CNAG_02928 (Large subunit ribosomal protein L5e) in Cryptococcus neoformans

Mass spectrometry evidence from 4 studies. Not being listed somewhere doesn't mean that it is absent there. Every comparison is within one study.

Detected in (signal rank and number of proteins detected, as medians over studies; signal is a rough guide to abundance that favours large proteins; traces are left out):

- cultured cells — no. 75 of 2700 (3 studies, 54 to 96)

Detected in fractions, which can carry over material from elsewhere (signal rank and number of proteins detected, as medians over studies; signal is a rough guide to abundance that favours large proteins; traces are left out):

- cultured cells, cytoplasm — no. 140 of 820 (1 study)

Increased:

- hypervirulent isolate UgCl422 vs reference strain KN99α [Cryptococcus neoformans serotype A strains cultured in YPD broth]: 1.6-fold (n=4)